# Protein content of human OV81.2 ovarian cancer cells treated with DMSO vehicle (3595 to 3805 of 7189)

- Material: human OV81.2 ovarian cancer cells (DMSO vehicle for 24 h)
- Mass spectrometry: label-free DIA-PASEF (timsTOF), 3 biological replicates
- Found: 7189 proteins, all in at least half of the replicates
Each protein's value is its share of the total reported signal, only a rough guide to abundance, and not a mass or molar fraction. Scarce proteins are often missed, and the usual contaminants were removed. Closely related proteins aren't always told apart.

Gene	Accession	Description	Amount (ppm)	Found in
MED29	Q9NX70	Mediator of RNA polymerase II transcription subunit 29	38	3/3
SPRY4	Q9C004	Protein sprouty homolog 4	38	3/3
XPO6	Q96QU8	Exportin-6	38	3/3
COMMD5	Q9GZQ3	COMM domain-containing protein 5	38	3/3
SDHD	O14521	Succinate dehydrogenase [ubiquinone] cytochrome b small subunit, mitochondrial	38	3/3
M6PR	P20645	Cation-dependent mannose-6-phosphate receptor	38	3/3
EXOSC1	Q9Y3B2	Exosome complex component CSL4	38	3/3
C8orf82	Q6P1X6	UPF0598 protein C8orf82	38	3/3
PPP2R5A	Q15172	Serine/threonine-protein phosphatase 2A 56 kDa regulatory subunit alpha isoform	38	3/3
CDC16	Q13042	Cell division cycle protein 16 homolog	38	3/3
DHRS7	Q9Y394	Dehydrogenase/reductase SDR family member 7	38	3/3
CNPY3	Q9BT09	Protein canopy homolog 3	38	3/3
AGPAT2	O15120	1-acyl-sn-glycerol-3-phosphate acyltransferase beta	38	3/3
ARHGEF7	Q14155	Rho guanine nucleotide exchange factor 7	38	3/3
ITCH	Q96J02	E3 ubiquitin-protein ligase Itchy homolog	38	3/3
SPTLC2	O15270	Serine palmitoyltransferase 2	38	3/3
QSOX2	Q6ZRP7	Sulfhydryl oxidase 2	38	3/3
LPGAT1	Q92604	Acyl-CoA:lysophosphatidylglycerol acyltransferase 1	38	3/3
BPTF	Q12830	Nucleosome-remodeling factor subunit BPTF	38	3/3
GID8	Q9NWU2	Glucose-induced degradation protein 8 homolog	38	3/3
COMMD10	Q9Y6G5	COMM domain-containing protein 10	38	3/3
TBP	P20226	TATA-box-binding protein	38	3/3
SRBD1	Q8N5C6	S1 RNA-binding domain-containing protein 1	37	3/3
ZMAT2	Q96NC0	Zinc finger matrin-type protein 2	37	3/3
TBK1	Q9UHD2	Serine/threonine-protein kinase TBK1	37	3/3
SMG8	Q8ND04	Nonsense-mediated mRNA decay factor SMG8	37	3/3
MCCC1	Q96RQ3	Methylcrotonoyl-CoA carboxylase subunit alpha, mitochondrial	37	3/3
SNX21	Q969T3	Sorting nexin-21	37	3/3
MCC	P23508	Colorectal mutant cancer protein	37	3/3
TSC22D1	Q15714	TSC22 domain family protein 1	37	3/3
ERVK3-1	B3KNS4	Endogenous retrovirus group K3 member 1	37	3/3
PKP3	Q9Y446	Plakophilin-3	37	3/3
USP15	Q9Y4E8	Ubiquitin carboxyl-terminal hydrolase 15	37	3/3
ERCC4	Q92889	DNA repair endonuclease XPF	37	3/3
AFG2B	Q9BVQ7	ATPase family gene 2 protein homolog B	37	3/3
SEC62	Q99442	Translocation protein SEC62	37	3/3
PGK2	P07205	Phosphoglycerate kinase 2	37	3/3
SUPV3L1	Q8IYB8	ATP-dependent RNA helicase SUPV3L1, mitochondrial	37	3/3
BCKDK	O14874	Branched-chain alpha-ketoacid dehydrogenase kinase	37	3/3
HS1BP3	Q53T59	HCLS1-binding protein 3	37	3/3
RAB2B	Q8WUD1	Ras-related protein Rab-2B	37	3/3
SLC25A35	Q3KQZ1	Solute carrier family 25 member 35	37	3/3
TMEM38A	Q9H6F2	Trimeric intracellular cation channel type A	37	3/3
UACA	Q9BZF9	Uveal autoantigen with coiled-coil domains and ankyrin repeats	37	3/3
TACC3	Q9Y6A5	Transforming acidic coiled-coil-containing protein 3	37	3/3
CDK5RAP1	Q96SZ6	Mitochondrial tRNA methylthiotransferase CDK5RAP1	37	3/3
TGOLN2	O43493	Trans-Golgi network integral membrane protein 2	37	3/3
DBR1	Q9UK59	Lariat debranching enzyme	37	3/3
COQ6	Q9Y2Z9	Ubiquinone biosynthesis monooxygenase COQ6, mitochondrial	37	3/3
PHC2	Q8IXK0	Polyhomeotic-like protein 2	37	3/3
TOP3A	Q13472	DNA topoisomerase 3-alpha	37	3/3
RBM15B	Q8NDT2	Putative RNA-binding protein 15B	37	3/3
SPTBN4	Q9H254	Spectrin beta chain, non-erythrocytic 4	37	3/3
COMTD1	Q86VU5	Catechol O-methyltransferase domain-containing protein 1	37	3/3
NYAP2	Q9P242	Neuronal tyrosine-phosphorylated phosphoinositide-3-kinase adapter 2	37	2/3
PARL	Q9H300	Presenilin-associated rhomboid-like protein, mitochondrial	37	3/3
MRPL20	Q9BYC9	Large ribosomal subunit protein bL20m	37	3/3
B3GLCT	Q6Y288	Beta-1,3-glucosyltransferase	37	3/3
FBXO3	Q9UK99	F-box only protein 3	37	3/3
PRPF18	Q99633	Pre-mRNA-splicing factor 18	37	3/3
PPP4R3A	Q6IN85	Serine/threonine-protein phosphatase 4 regulatory subunit 3A	37	3/3
LYN	P07948	Tyrosine-protein kinase Lyn	37	3/3
CGGBP1	Q9UFW8	CGG triplet repeat-binding protein 1	37	3/3
LRRFIP2	Q9Y608	Leucine-rich repeat flightless-interacting protein 2	37	3/3
STK38	Q15208	Serine/threonine-protein kinase 38	37	3/3
RP2	O75695	Protein XRP2	37	3/3
PNKP	Q96T60	Bifunctional polynucleotide phosphatase/kinase	37	3/3
SPC25	Q9HBM1	Kinetochore protein Spc25	37	3/3
PDCD2	Q16342	Programmed cell death protein 2	37	3/3
SYNE2	Q8WXH0	Nesprin-2	37	3/3
LIAT1	Q6ZQX7	Protein LIAT1	37	3/3
PHKB	Q93100	Phosphorylase b kinase regulatory subunit beta	36	3/3
NAF1	Q96HR8	H/ACA ribonucleoprotein complex non-core subunit NAF1	36	3/3
ADAM9	Q13443	Disintegrin and metalloproteinase domain-containing protein 9	36	3/3
TNRC6B	Q9UPQ9	Trinucleotide repeat-containing gene 6B protein	36	3/3
ARFIP2	P53365	Arfaptin-2	36	3/3
RIN1	Q13671	Ras and Rab interactor 1	36	3/3
PTBP2	Q9UKA9	Polypyrimidine tract-binding protein 2	36	3/3
MICB	Q29980	MHC class I polypeptide-related sequence B	36	3/3
SRFBP1	Q8NEF9	Serum response factor-binding protein 1	36	3/3
RNF126	Q9BV68	E3 ubiquitin-protein ligase RNF126	36	3/3
SPECC1L	Q69YQ0	Cytospin-A	36	3/3
CERT1	Q9Y5P4	Ceramide transfer protein	36	3/3
GALNT14	Q96FL9	Polypeptide N-acetylgalactosaminyltransferase 14	36	3/3
ATPAF2	Q8N5M1	ATP synthase mitochondrial F1 complex assembly factor 2	36	3/3
BUD23	O43709	18S rRNA (guanine-N(7))-methyltransferase	36	3/3
ARFGEF1	Q9Y6D6	Brefeldin A-inhibited guanine nucleotide-exchange protein 1	36	3/3
ZNRD2	O60232	Protein ZNRD2	36	3/3
SH2D4A	Q9H788	SH2 domain-containing protein 4A	36	3/3
RICTOR	Q6R327	Rapamycin-insensitive companion of mTOR	36	3/3
SPPL2A	Q8TCT8	Signal peptide peptidase-like 2A	36	3/3
WDR64	B1ANS9	WD repeat-containing protein 64	36	3/3
SLMAP	Q14BN4	Sarcolemmal membrane-associated protein	36	3/3
GDAP1	Q8TB36	Ganglioside-induced differentiation-associated protein 1	36	3/3
VMA12	Q8N511	Vacuolar ATPase assembly protein VMA12	36	3/3
SAP30	O75446	Histone deacetylase complex subunit SAP30	36	3/3
PLEKHO2	Q8TD55	Pleckstrin homology domain-containing family O member 2	36	3/3
ARMC10	Q8N2F6	Armadillo repeat-containing protein 10	36	3/3
PAM16	Q9Y3D7	Mitochondrial import inner membrane translocase subunit TIM16	36	3/3
HAUS2	Q9NVX0	HAUS augmin-like complex subunit 2	36	3/3
ZNF598	Q86UK7	E3 ubiquitin-protein ligase ZNF598	36	3/3
METTL17	Q9H7H0	Ribosome assembly protein METTL17, mitochondrial	36	3/3
EPB41L5	Q9HCM4	Band 4.1-like protein 5	36	3/3
HAUS5	O94927	HAUS augmin-like complex subunit 5	36	3/3
ZNF574	Q6ZN55	Zinc finger protein 574	36	3/3
MAGED1	Q9Y5V3	Melanoma-associated antigen D1	36	3/3
BLTP3B	A0JNW5	Bridge-like lipid transfer protein family member 3B	36	3/3
WDFY3	Q8IZQ1	WD repeat and FYVE domain-containing protein 3	36	3/3
INTS13	Q9NVM9	Integrator complex subunit 13	36	3/3
ARPIN	Q7Z6K5	Arpin	36	3/3
PLCG1	P19174	1-phosphatidylinositol 4,5-bisphosphate phosphodiesterase gamma-1	36	3/3
MTRR	Q9UBK8	Methionine synthase reductase	36	3/3
UBQLN2	Q9UHD9	Ubiquilin-2	36	3/3
NECTIN2	Q92692	Nectin-2	36	3/3
ANKHD1	Q8IWZ3	Ankyrin repeat and KH domain-containing protein 1	36	3/3
GLUL	P15104	Glutamine synthetase	36	3/3
PRCC	Q92733	Proline-rich protein PRCC	36	3/3
MRPL49	Q13405	Large ribosomal subunit protein mL49	36	3/3
NBN	O60934	Nibrin	36	3/3
SSBP3	Q9BWW4	Single-stranded DNA-binding protein 3	36	3/3
FBXO17	Q96EF6	F-box only protein 17	36	3/3
TOMM40L	Q969M1	Mitochondrial import receptor subunit TOM40B	36	3/3
CENPT	Q96BT3	Centromere protein T	36	3/3
BABAM2	Q9NXR7	BRISC and BRCA1-A complex member 2	36	3/3
CDC42BPB	Q9Y5S2	Serine/threonine-protein kinase MRCK beta	36	3/3
UQCRFS1P1	P0C7P4	Putative cytochrome b-c1 complex subunit Rieske-like protein 1	36	3/3
STX5	Q13190	Syntaxin-5	36	3/3
FAM234A	Q9H0X4	Protein FAM234A	36	3/3
SLC25A17	O43808	Peroxisomal membrane protein PMP34	36	3/3
RABGAP1	Q9Y3P9	Rab GTPase-activating protein 1	36	3/3
LMAN2L	Q9H0V9	VIP36-like protein	36	3/3
SUV39H1	O43463	Histone-lysine N-methyltransferase SUV39H1	36	3/3
PNKD	Q8N490	Probable thioesterase PNKD	36	3/3
PEX11B	O96011	Peroxisomal membrane protein 11B	35	3/3
SCPEP1	Q9HB40	Retinoid-inducible serine carboxypeptidase	35	3/3
DHRS7B	Q6IAN0	Dehydrogenase/reductase SDR family member 7B	35	3/3
TRIM5	Q9C035	Tripartite motif-containing protein 5	35	3/3
INTS14	Q96SY0	Integrator complex subunit 14	35	3/3
UBE4A	Q14139	Ubiquitin conjugation factor E4 A	35	3/3
BNIP3L	O60238	BCL2/adenovirus E1B 19 kDa protein-interacting protein 3-like	35	3/3
PANK3	Q9H999	Pantothenate kinase 3	35	3/3
KIF20A	O95235	Kinesin-like protein KIF20A	35	3/3
PTEN	P60484	Phosphatidylinositol 3,4,5-trisphosphate 3-phosphatase and dual-specificity protein phosphatase PTEN	35	3/3
TMEM41A	Q96HV5	Transmembrane protein 41A	35	3/3
LTN1	O94822	E3 ubiquitin-protein ligase listerin	35	3/3
LRCH3	Q96II8	DISP complex protein LRCH3	35	3/3
ARID2	Q68CP9	AT-rich interactive domain-containing protein 2	35	3/3
MAN1B1	Q9UKM7	Endoplasmic reticulum mannosyl-oligosaccharide 1,2-alpha-mannosidase	35	3/3
TRIO	O75962	Triple functional domain protein	35	3/3
CLCN3	P51790	H(+)/Cl(-) exchange transporter 3	35	3/3
GALT	P07902	Galactose-1-phosphate uridylyltransferase	35	3/3
FHL2	Q14192	Four and a half LIM domains protein 2	35	3/3
MPRIP	Q6WCQ1	Myosin phosphatase Rho-interacting protein	35	3/3
EML2	O95834	Echinoderm microtubule-associated protein-like 2	35	3/3
RASA1	P20936	Ras GTPase-activating protein 1	35	3/3
UAP1L1	Q3KQV9	UDP-N-acetylhexosamine pyrophosphorylase-like protein 1	35	3/3
ACADS	P16219	Short-chain specific acyl-CoA dehydrogenase, mitochondrial	35	3/3
CCNB1	P14635	G2/mitotic-specific cyclin-B1	35	3/3
GALC	P54803	Galactocerebrosidase	35	3/3
TRIP10	Q15642	Cdc42-interacting protein 4	35	3/3
WDR76	Q9H967	WD repeat-containing protein 76	35	3/3
MAP2K1	Q02750	Dual specificity mitogen-activated protein kinase kinase 1	35	3/3
PXN	P49023	Paxillin	35	3/3
LAMP2	P13473	Lysosome-associated membrane glycoprotein 2	35	3/3
ZC2HC1A	Q96GY0	Zinc finger C2HC domain-containing protein 1A	35	3/3
ADPGK	Q9BRR6	ADP-dependent glucokinase	35	3/3
GFUS	Q13630	GDP-L-fucose synthase	35	3/3
INPP5K	Q9BT40	Inositol polyphosphate 5-phosphatase K	35	3/3
CHCHD6	Q9BRQ6	MICOS complex subunit MIC25	35	3/3
PISD	Q9UG56	Phosphatidylserine decarboxylase proenzyme, mitochondrial	35	3/3
ITPK1	Q13572	Inositol-tetrakisphosphate 1-kinase	35	3/3
USP13	Q92995	Ubiquitin carboxyl-terminal hydrolase 13	35	3/3
APIP	Q96GX9	Methylthioribulose-1-phosphate dehydratase	35	3/3
ARID4B	Q4LE39	AT-rich interactive domain-containing protein 4B	35	3/3
KMT2A	Q03164	Histone-lysine N-methyltransferase 2A	35	3/3
ISOC2	Q96AB3	Isochorismatase domain-containing protein 2	35	3/3
SLC1A4	P43007	Neutral amino acid transporter A	35	3/3
TSPYL1	Q9H0U9	Testis-specific Y-encoded-like protein 1	35	3/3
PARP14	Q460N5	Protein mono-ADP-ribosyltransferase PARP14	35	3/3
IQGAP3	Q86VI3	Ras GTPase-activating-like protein IQGAP3	35	3/3
ABCC2	Q92887	ATP-binding cassette sub-family C member 2	35	3/3
ZYG11B	Q9C0D3	Protein zyg-11 homolog B	35	3/3
CENPB	P07199	Major centromere autoantigen B	35	3/3
SRR	Q9GZT4	Serine racemase	35	3/3
CEP63	Q96MT8	Centrosomal protein of 63 kDa	35	3/3
NIPBL	Q6KC79	Nipped-B-like protein	35	3/3
SLC35B2	Q8TB61	Adenosine 3'-phospho 5'-phosphosulfate transporter 1	35	3/3
POMP	Q9Y244	Proteasome maturation protein	35	3/3
EP300	Q09472	Histone acetyltransferase p300	35	3/3
DHX8	Q14562	ATP-dependent RNA helicase DHX8	35	3/3
CLK3	P49761	Dual specificity protein kinase CLK3	35	3/3
UCHL3	P15374	Ubiquitin carboxyl-terminal hydrolase isozyme L3	35	3/3
PARG	Q86W56	Poly(ADP-ribose) glycohydrolase	35	3/3
VIPAS39	Q9H9C1	Spermatogenesis-defective protein 39 homolog	35	3/3
MED27	Q6P2C8	Mediator of RNA polymerase II transcription subunit 27	35	3/3
ARAF	P10398	Serine/threonine-protein kinase A-Raf	35	3/3
TEFM	Q96QE5	Transcription elongation factor, mitochondrial	35	3/3
RXRA	P19793	Retinoic acid receptor RXR-alpha	35	3/3
RSRC1	Q96IZ7	Serine/Arginine-related protein 53	35	3/3
PBXIP1	Q96AQ6	Pre-B-cell leukemia transcription factor-interacting protein 1	35	3/3
HIP1	O00291	Huntingtin-interacting protein 1	35	3/3
GPAT4	Q86UL3	Glycerol-3-phosphate acyltransferase 4	34	3/3
GAK	O14976	Cyclin-G-associated kinase	34	3/3
SCML2	Q9UQR0	Sex comb on midleg-like protein 2	34	3/3
BLOC1S2	Q6QNY1	Biogenesis of lysosome-related organelles complex 1 subunit 2	34	3/3
STX18	Q9P2W9	Syntaxin-18	34	3/3
WDR48	Q8TAF3	WD repeat-containing protein 48	34	3/3
ALDH5A1	P51649	Succinate-semialdehyde dehydrogenase, mitochondrial	34	3/3
MFF	Q9GZY8	Mitochondrial fission factor	34	3/3
HIRIP3	Q9BW71	HIRA-interacting protein 3	34	3/3
ERBIN	Q96RT1	Erbin	34	3/3